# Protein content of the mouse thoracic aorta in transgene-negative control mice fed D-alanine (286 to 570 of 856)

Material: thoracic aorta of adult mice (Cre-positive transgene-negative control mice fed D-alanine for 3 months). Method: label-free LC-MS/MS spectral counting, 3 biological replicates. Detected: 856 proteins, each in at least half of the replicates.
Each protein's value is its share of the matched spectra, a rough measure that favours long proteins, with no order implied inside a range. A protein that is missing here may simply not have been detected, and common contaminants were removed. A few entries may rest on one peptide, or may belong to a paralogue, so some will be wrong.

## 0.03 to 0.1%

- Acaca
- Acadsb
- Ace
- Aco1
- Acot2
- Actc1
- Actr3
- Aebp1
- Ahsg
- Aifm1
- Ak2
- Ak3
- Akr1a1
- Akr1b1
- Aldh4a1
- Ank1
- Anpep
- Anxa11
- Anxa3
- Aoc1l3
- Apoa4
- Arf1
- Arpc4
- Asph
- Atp1a1
- Atp2a2
- Atp5pd
- Atp5pf
- Bckdha
- Blvrb
- Calu
- Cavin3
- Cct2
- Cdc37
- Cdh13
- Cdv3
- Cenpv
- Clic1
- Clic4
- Clpp
- Clu
- Clybl
- Col14a1
- Col6a2
- Coq8a
- Coq9
- Coro1c
- Cox6c
- Cpt1b
- Crip2
- Crk
- Cyb5r3
- Dbi
- Dbt
- Ddah2
- Ddost
- Dtna
- Dusp3
- Dync1h1
- Eef1d
- Eef1g
- Ehd1
- Ehd4
- Eif4a1
- Eml2
- Enah
- Entpd2
- Ephx1
- Ephx2
- Esd
- Esyt1
- F13a1
- Fga
- Fhl1
- Flnc
- Fmo1
- Fmod
- Gatd3
- Gda
- Gdi1
- Gnai2
- Got2
- Gpx1
- Gstm2
- H1-4
- Hibch
- Hmgb1
- Hnrnpa3
- Hnrnpf
- Hnrnph1
- Hnrnpk
- Hnrnpl
- Hnrnpu
- Hspa1l
- Hspa4
- Hspe1
- Inmt
- Iqgap1
- Itga8
- Itgb3
- Jph2
- Kank2
- Kctd12
- Khsrp
- Kif5b
- Lama4
- Lamc1
- Ldha
- Ldhb
- Lmcd1
- Lmnb2
- Lrrfip1
- Maob
- Mecr
- Mfap4
- Mfge8
- Mtpn
- Myl9
- Ndufa13
- Ndufa5
- Ndufa7
- Ndufa9
- Ndufb11
- Ndufb4
- Ndufb8
- Ndufv1
- Ndufv2
- Nefm
- Niban1
- Nid1
- Nid2
- Nsfl1c
- Nucb2
- Oat
- Ociad1
- Pabpc1
- Parva
- Pawr
- Pcp4l1
- Pdhx
- Pdxk
- Pebp1
- Pgam1
- Pgam2
- Pgk2
- Pgm1
- Phb1
- Picalm
- Plcd1
- Pls3
- Pnp
- Ppib
- Ppp1r12b
- Prdx3
- Prdx5
- Psma1
- Ptms
- Pura
- Purb
- Pygl
- Rab14
- Rab1a
- Rab2a
- Rack1
- Ran
- Rap1a
- Rbp1
- Rcn2
- Rcn3
- Rpl12
- Rpl4
- Rpl6
- Rplp0
- Rpn1
- Rpn2
- Rps19
- Rps7
- Rps8
- Rpsa
- Rrbp1
- Rtn4
- S100a10
- Sdhb
- Sec23a
- Selenbp1
- Septin2
- Septin7
- Septin9
- Serbp1
- Serpina1b
- Serpina1e
- Serpinb6
- Serpine2
- Sh3bgrl
- Slc25a20
- Snd1
- Sod2
- Sorbs1
- Sorbs2
- Suclg2
- Synpo
- Taldo1
- Tardbp
- Tgfb1i1
- Tmem43
- Trap1
- Tst
- Txn
- Uchl1
- Uggt1
- Uqcrq
- Utrn
- Vars1
- Vasp
- Vat1
- Vwf
- Ywhae
- Ywhag
- Ywhaq

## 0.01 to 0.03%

- Acaa1b
- Acp1
- Actn3
- Actr2
- Add1
- Ak1
- Apeh
- Atp1a3
- Atp2b1
- Atp5f1d
- Cacna2d1
- Capza2
- Capzb
- Cct6a
- Cct8
- Cnn2
- Copb2
- Cyb5b
- Eif3b
- Eif3h
- Esyt2
- Filip1l
- Fis1
- Fkbp1a
- Gdi2
- Glul
- H1-5
- Hdhd2
- Hnrnpa1
- Hnrnpab
- Hnrnpd
- Hpx
- Hsd17b8
- Itpr1
- Lap3
- Lasp1
- Letmd1
- Lrpprc
- Mcam
- Ncl
- Ndufb7
- Ndufs6
- Ndufs8
- Nedd4
- Nefl
- Npm1
- Pacsin2
- Pak2
- Park7
- Pcyox1
- Pdia4
- Postn
- Prkar2b
- Psma5
- Pygb
- Pygm
- Rps17
- S100a13
- Samm50
- Sun2
- Tcp1
- Tes
- Tmed10
- Ube2n
- Vps29
- Vps35